## Bos taurus SYNGR2 Synaptogyrin-2

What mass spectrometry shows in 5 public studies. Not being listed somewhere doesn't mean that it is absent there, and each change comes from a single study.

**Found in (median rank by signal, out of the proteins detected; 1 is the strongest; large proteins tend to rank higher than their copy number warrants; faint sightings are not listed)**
  milk somatic cells: #780 of 1500 (1 study)
  submandibular gland: #1200 of 3100 (1 study)
  blastocyst: #1600 of 2300 (1 study)
  kidney: #2900 of 5200 (1 study)

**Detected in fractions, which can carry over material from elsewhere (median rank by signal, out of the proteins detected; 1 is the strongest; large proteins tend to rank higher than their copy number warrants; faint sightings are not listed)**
  uterine fluid, extracellular vesicles: #610 of 2100 (1 study)